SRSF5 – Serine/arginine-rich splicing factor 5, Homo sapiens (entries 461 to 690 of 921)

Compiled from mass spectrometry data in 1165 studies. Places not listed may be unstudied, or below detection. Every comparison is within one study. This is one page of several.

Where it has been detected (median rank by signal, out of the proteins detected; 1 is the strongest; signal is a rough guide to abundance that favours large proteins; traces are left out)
liver metastasis [rank 2200 of 7000 (1 study)]
glioblastoma stem cells [rank 1300 of 2500 (1 study)]
skin organoid epidermis [rank 2200 of 7100 (1 study)]
cardiac endothelial cells [rank 2400 of 8400 (1 study)]
ventricular zone [rank 1300 of 2600 (1 study)]
brain organoids (Homo sapiens with Oropouche virus) [rank 1900 of 5200 (1 study)]
right atrial appendage [rank 1600 of 3900 (1 study)]
placenta barrier model [rank 2200 of 7000 (1 study)]
NCI-H660 cells [rank 2600 of 9500 (1 study)]
A549 cells (Homo sapiens with Human adenovirus C serotype 5) [rank 2000 of 5600 (1 study)]
Capan-2 cells [rank 1300 of 2400 (3 studies, 1200 to 1500)]
MDA-MB-468 cells [rank 2000 of 5600 (5 studies, 1300 to 2800)]
iPSC-derived neuronal cells [rank 2300 of 7600 (1 study)]
B cells [rank 1900 of 4900 (2 studies, 1200 to 2600)]
Huh7 cells (Homo sapiens with Zika virus) [rank 1100 of 1800 (1 study)]
keratinocytes [rank 1700 of 4100 (6 studies, 1400 to 2400)]
HFF-1 cells (Homo sapiens with Monkeypox virus) [rank 1500 of 3000 (1 study)]
SF188 cells [rank 1400 of 2800 (1 study)]
HK-2 cells (Homo sapiens with Severe acute respiratory syndrome coronavirus 2) [rank 1800 of 4300 (1 study)]
DKFZ-BT66 cells [rank 2000 of 5700 (1 study)]
kidney [rank 1600 of 3400 (4 studies, 910 to 3500)]
synovial fibroblasts [rank 1700 of 4100 (2 studies, 690 to 2800)]
pancreas [rank 1600 of 3600 (6 studies, 1100 to 3400)]
tonsil [rank 1900 of 5000 (1 study)]
SCC-25 cells [rank 1600 of 3300 (1 study)]
blood outgrowth endothelial cells [rank 2500 of 8300 (1 study)]
MCF7-TR cells [rank 1500 of 3100 (1 study)]
U251 cells [rank 2000 of 5400 (3 studies, 1200 to 2200)]
CHME3 cells [rank 1700 of 3800 (1 study)]
SK-OV-3 cells [rank 1700 of 3900 (3 studies, 1500 to 1800)]
skin fibroblasts [rank 1800 of 4400 (5 studies, 940 to 2200)]
N/TERT keratinocytes [rank 1900 of 4700 (1 study)]
SNU-387 cells [rank 2200 of 6300 (2 studies, 1900 to 2500)]
BT-549 cells [rank 2100 of 5900 (4 studies, 1100 to 2900)]
H1792 cells [rank 1500 of 2900 (1 study)]
BT-474 cells [rank 2100 of 5800 (4 studies, 990 to 2500)]
iPSC-derived macrophages [rank 2000 of 5300 (3 studies, 1700 to 2200)]
2-cell embryo [rank 2200 of 6100 (1 study)]
HGEK-16 gingival keratinocytes (Homo sapiens with Aggregatibacter aphrophilus with Aggregatibacter actinomycetemcomitans) [rank 1600 of 3300 (1 study)]
acute myeloid leukemia cells [rank 1800 of 4300 (1 study)]
KM12L4a cells [rank 2100 of 5600 (1 study)]
PeTa cells [rank 1700 of 3700 (1 study)]
SK-N-SH cells (Homo sapiens with Severe acute respiratory syndrome coronavirus 2) [rank 1900 of 4600 (1 study)]
ovarian carcinoma [rank 1900 of 4400 (1 study)]
melanoma [rank 2200 of 6100 (2 studies, 1000 to 3400)]
HSC-6 cells [rank 1600 of 3200 (1 study)]
pancreatic stroma [rank 2100 of 5300 (1 study)]
HEK293T cells (Homo sapiens with Severe acute respiratory syndrome coronavirus 2) [rank 2100 of 5200 (1 study)]
bone marrow mesenchymal stem cells [rank 1800 of 4000 (3 studies, 730 to 1900)]
OE19 cells [rank 1600 of 3200 (1 study)]
pericytes [rank 2300 of 6500 (1 study)]
CHLA-266 cells [rank 1500 of 2700 (1 study)]
skin [rank 2000 of 4700 (5 studies, 860 to 2200)]
SK-N-BE(2) cells [rank 2300 of 6600 (2 studies, 1700 to 3000)]
ACH-3P cells [rank 1500 of 2600 (1 study)]
Ewing sarcoma cells [rank 2500 of 7300 (1 study)]
HFFF-TERT fibroblasts [rank 2400 of 6900 (2 studies, 2200 to 2600)]
fibroblasts (Homo sapiens with Murine respirovirus) [rank 2500 of 7300 (1 study)]
HFFF-TERT fibroblasts (Homo sapiens with Vaccinia virus) [rank 2400 of 6900 (2 studies, 2200 to 2700)]
pancreatic tumor epithelium [rank 1600 of 3200 (1 study)]
hepatocyte spheroids [rank 1700 of 3400 (2 studies, 900 to 2500)]
HFFF2 cells [rank 2400 of 6700 (1 study)]
1BR3-hTERT cells [rank 2500 of 7400 (1 study)]
testis [rank 1800 of 3900 (2 studies, 1100 to 2600)]
JJN-3 cells [rank 2700 of 8400 (1 study)]
SUIT-2 cells [rank 1400 of 2300 (2 studies)]
BJ-5ta cells [rank 2400 of 6400 (1 study)]
fibroblasts (Homo sapiens with human cytomegalovirus) [rank 2400 of 6600 (1 study)]
KBM-7 cells [rank 2600 of 7500 (1 study)]
umbilical vein endothelial cells [rank 2200 of 5600 (4 studies, 1600 to 2600)]
osteoblasts [rank 2500 of 7100 (1 study)]
lung tumor [rank 2200 of 5300 (2 studies, 2100 to 2200)]
transplanted colon organoids [rank 2000 of 4700 (1 study)]
ChiPS4 cells [rank 1900 of 3900 (1 study)]
iPSC-derived microglia [rank 2400 of 6500 (3 studies, 2000 to 2900)]
midbrain organoids [rank 2000 of 4400 (2 studies, 880 to 3100)]
786-O cells [rank 1400 of 2200 (1 study)]
MRC-5 cells [rank 2100 of 4700 (2 studies, 910 to 3200)]
cardiac microtissue [rank 1700 of 3300 (1 study)]
LNCaP AI cells [rank 2500 of 6700 (1 study)]
ileum [rank 1800 of 3500 (1 study)]
KGN cells [rank 1900 of 4100 (3 studies, 1600 to 2200)]
SK-MEL-239 cells [rank 2100 of 4700 (1 study)]
pancreatic stellate cells [rank 2000 of 4200 (1 study)]
OKF6/TERT1 cells [rank 2000 of 4100 (1 study)]
tumor [rank 2400 of 6200 (1 study)]
SaOS-2 cells [rank 2200 of 5400 (2 studies, 1400 to 3000)]
brain [rank 2100 of 4700 (3 studies, 1500 to 2500)]
dental pulp stem cells [rank 2000 of 4400 (1 study)]
myocardium [rank 2400 of 6000 (1 study)]
OECM-1 cells [rank 2500 of 6700 (1 study)]
HGEK-16 gingival keratinocytes [rank 1700 of 3100 (1 study)]
bone marrow plasma cells [rank 2000 of 4400 (2 studies, 1500 to 2500)]
urothelial tumoroids [rank 1900 of 3800 (1 study)]
hepatic stellate cells [rank 2500 of 6400 (1 study)]
retina [rank 2000 of 4100 (2 studies, 1000 to 2900)]
bone marrow mesenchymal progenitor cells [rank 1800 of 3500 (1 study)]
SK-N-SH cells [rank 1800 of 3300 (1 study)]
liver [rank 2200 of 4800 (14 studies, middle half 1400 to 2800)]
HLE-B3 cells [rank 2100 of 4600 (1 study)]
RPE1 cells [rank 1900 of 3800 (4 studies, 1700 to 2000)]
glioblastoma primary cells [rank 1800 of 3200 (1 study)]
HFFF-TERT fibroblasts (Homo sapiens with Human betaherpesvirus 5) [rank 2600 of 7000 (2 studies, 2400 to 2800)]
jejunal mucosa [rank 2500 of 6400 (1 study)]
Hs 766T cells [rank 1500 of 2400 (2 studies, 1400 to 1700)]
SK-N-SH cells (Homo sapiens with West Nile virus) [rank 1800 of 3200 (1 study)]
WM-266-4 cells [rank 1600 of 2500 (1 study)]
ascending colon [rank 1500 of 2300 (1 study)]
JHOC-5 cells [rank 2600 of 6900 (2 studies, 2000 to 3300)]
HPDE cells [rank 1600 of 2500 (1 study)]
vertebra [rank 2400 of 5700 (1 study)]
UPMM3 cells [rank 1800 of 3200 (1 study)]
induced regulatory T cells [rank 1900 of 3500 (1 study)]
SK-N-SH cells (Homo sapiens with Japanese encephalitis virus) [rank 1800 of 3200 (1 study)]
WI-38 cells [rank 1600 of 2500 (1 study)]
astrocytes [rank 2200 of 4800 (2 studies, 2000 to 2500)]
meibomian gland carcinoma cells [rank 2000 of 3800 (1 study)]
HGEK-16 gingival keratinocytes (Homo sapiens with Aggregatibacter aphrophilus) [rank 1900 of 3300 (1 study)]
intestinal epithelial cell monolayers [rank 2400 of 5500 (1 study)]
urothelial tumor cells [rank 2000 of 3700 (1 study)]
cerebellum [rank 2000 of 3800 (3 studies, 970 to 2200)]
RPTEC/TERT1 cells [rank 1700 of 2700 (1 study)]
activated CD4+ T cells [rank 1900 of 3400 (1 study)]
OCI-Ly1 cells [rank 2900 of 7900 (1 study)]
tear fluid [rank 1700 of 2800 (2 studies, 1700 to 1800)]
A-498 cells [rank 2400 of 5300 (2 studies, 1400 to 3400)]
circulating osteoprogenitor cells [rank 1800 of 2900 (1 study)]
exocrine pancreas [rank 2500 of 5800 (2 studies, 2400 to 2600)]
glomeruli [rank 2000 of 3800 (2 studies, 1100 to 3000)]
ovarian clear cell carcinoma cells [rank 2600 of 6100 (1 study)]
hepatic progenitor cells [rank 1900 of 3400 (1 study)]
H4 cells [rank 2400 of 5100 (1 study)]
bronchial epithelial cells (Homo sapiens with Severe acute respiratory syndrome coronavirus 2) [rank 2400 of 5400 (1 study)]
thoracic aorta [rank 2700 of 6800 (1 study)]
cervical squamous cell carcinoma cells [rank 2600 of 6300 (1 study)]
skull [rank 2200 of 4200 (2 studies, 1700 to 2600)]
HFFF-TERT fibroblasts (Homo sapiens with human cytomegalovirus) [rank 2500 of 5800 (1 study)]
urinary bladder [rank 2300 of 4600 (1 study)]
HGEK-16 gingival keratinocytes (Homo sapiens with Aggregatibacter actinomycetemcomitans) [rank 1900 of 3300 (1 study)]
THP-1 macrophages (Homo sapiens with Vaccinia virus) [rank 2900 of 7200 (1 study)]
honeycomb cyst airway [rank 2000 of 3500 (1 study)]
lung microvascular endothelial cells [rank 2300 of 4600 (1 study)]
NCI-H929 cells [rank 3100 of 8500 (1 study)]
brain microvascular endothelial cells [rank 2400 of 5100 (4 studies, 1800 to 2700)]
anterior lens capsule [rank 2500 of 5500 (1 study)]
brown adipocytes [rank 1900 of 3100 (1 study)]
HBEC3-KT cells [rank 2300 of 4600 (1 study)]
head and neck squamous cell carcinoma tumor [rank 3300 of 9200 (1 study)]
NALM-6 cells [rank 3100 of 8100 (1 study)]
LS1034 cells [rank 3100 of 7900 (1 study)]
bone marrow mesenchymal stromal cells [rank 2400 of 4800 (2 studies, 1900 to 2900)]
H4 neuroglioma cells [rank 2000 of 3500 (1 study)]
HFF-1 cells (Homo sapiens with Human betaherpesvirus 5) [rank 2500 of 5100 (1 study)]
neutrophils [rank 2200 of 4000 (2 studies, 1800 to 2600)]
kidney tubulointerstitium [rank 2900 of 6800 (1 study)]
HFF-1 cells [rank 2400 of 4700 (4 studies, 1700 to 3200)]
cytotrophoblast progenitor cells [rank 1900 of 2900 (1 study)]
pelvis [rank 2600 of 5400 (1 study)]
epidermis of skin equivalent [rank 2100 of 3700 (1 study)]
UPMM2 cells [rank 1900 of 3000 (1 study)]
low-grade serous ovarian cancer cells [rank 2100 of 3400 (1 study)]
bronchial epithelial cells (Homo sapiens with Severe acute respiratory syndrome-related coronavirus) [rank 2600 of 5400 (1 study)]
cholangiocytes [rank 3100 of 7500 (1 study)]
breast [rank 2900 of 6600 (2 studies, 1700 to 4100)]
patient-derived tumoroids [rank 2900 of 6600 (1 study)]
pancreatic islets [rank 2500 of 4700 (3 studies, 2000 to 3000)]
SUM159PT cells [rank 2700 of 5600 (5 studies, 1100 to 3300)]
kidney tubular epithelial cells [rank 3500 of 9200 (1 study)]
WPMY-1 cells [rank 2000 of 3100 (1 study)]
GSC456 glioblastoma stem cells [rank 3100 of 7000 (1 study)]
primary hepatocytes [rank 2700 of 5400 (2 studies, 2500 to 2900)]
pancreatic tumor [rank 3300 of 8200 (2 studies, 2200 to 4500)]
GP2d cells [rank 2900 of 6200 (1 study)]
cultured adipocytes [rank 2900 of 6000 (1 study)]
colon mucosa [rank 2500 of 4600 (2 studies, 2200 to 2800)]
intestinal organoid monolayers (Homo sapiens with microbial community) [rank 2900 of 6300 (1 study)]
meninges [rank 2100 of 3100 (1 study)]
dentate gyrus [rank 2600 of 4900 (1 study)]
valve interstitial cells [rank 3300 of 7600 (1 study)]
NBL-S cells [rank 2400 of 3900 (1 study)]
nasal mucosa [rank 2400 of 4000 (1 study)]
RERF-LC-KJ cells [rank 2200 of 3300 (1 study)]
hepatocytes [rank 2500 of 4500 (5 studies, 790 to 2700)]
bronchial epithelial cells [rank 2800 of 5500 (1 study)]
right atrium [rank 2800 of 5200 (2 studies, 2400 to 3100)]
H226 cells [rank 2200 of 3100 (1 study)]
colorectal cancer organoids [rank 3100 of 6200 (1 study)]
BxPC-3 cells [rank 2300 of 3400 (2 studies, 2200 to 2300)]
differentiated neurons [rank 2200 of 3200 (1 study)]
luminal progenitor cells [rank 3000 of 5800 (1 study)]
endometrium [rank 2500 of 4000 (1 study)]
heart [rank 2300 of 3500 (2 studies, 1800 to 2900)]
Tig120 fibroblasts [rank 2300 of 3500 (1 study)]
neuroepithelial stem cells [rank 2300 of 3200 (1 study)]
RCC4 cells [rank 3200 of 6300 (1 study)]
high-grade glioma [rank 2700 of 4600 (1 study)]
AGS cells [rank 3000 of 5300 (3 studies, 2000 to 3400)]
MDA-MB-231-LM2 cells [rank 3100 of 5600 (1 study)]
kidney tubules [rank 2900 of 5000 (1 study)]
subcutaneous adipose tissue [rank 2900 of 4800 (2 studies, 2500 to 3200)]
jejunal enterocytes [rank 3300 of 6200 (1 study)]
MRC-5 cells (Homo sapiens with Simian adenovirus Y25 with Severe acute respiratory syndrome coronavirus 2) [rank 3200 of 5900 (1 study)]
K029A cells [rank 3400 of 6600 (1 study)]
IGROV1 cells [rank 3000 of 5200 (1 study)]
bone marrow stromal stem cells [rank 2600 of 3700 (1 study)]
foreskin fibroblasts [rank 3100 of 5100 (2 studies, 1700 to 4400)]
CA1 region of hippocampus [rank 3100 of 5300 (1 study)]
bladder cancer cell lines [rank 3000 of 4900 (1 study)]
interventricular septum [rank 3200 of 5400 (1 study)]
colon goblet cells [rank 3600 of 6800 (1 study)]
perirhinal cortex [rank 3100 of 4900 (1 study)]
bronchoalveolar lavage fluid [rank 3000 of 4600 (1 study)]
hippocampus [rank 3300 of 5300 (1 study)]
OVSAHO cells [rank 3200 of 5000 (1 study)]
LX-2 cells [rank 3900 of 7300 (2 studies, 3100 to 4700)]
blood neutrophils [rank 3200 of 5000 (1 study)]
metastatic pancreatic ductal adenocarcinoma tumor [rank 3800 of 7000 (1 study)]
CaOV3 cells [rank 3300 of 5000 (1 study)]
left atrium [rank 3400 of 5300 (1 study)]
aortic smooth muscle cells [rank 3400 of 5300 (1 study)]
prefrontal cortex [rank 4300 of 8500 (1 study)]
liver spheroids [rank 3600 of 5900 (1 study)]
entorhinal cortex [rank 3300 of 4800 (1 study)]
left ventricle [rank 3600 of 5600 (2 studies, 3100 to 4000)]
ES-2 cells [rank 3300 of 4800 (1 study)]
KURAMOCHI cells [rank 3400 of 5100 (1 study)]
pleura [rank 3700 of 5500 (1 study)]
cerebral cortex [rank 3900 of 6200 (2 studies, 3600 to 4200)]
HCCLM3 cells [rank 3800 of 5800 (1 study)]
cultured breast cell line [rank 4800 of 6900 (1 study)]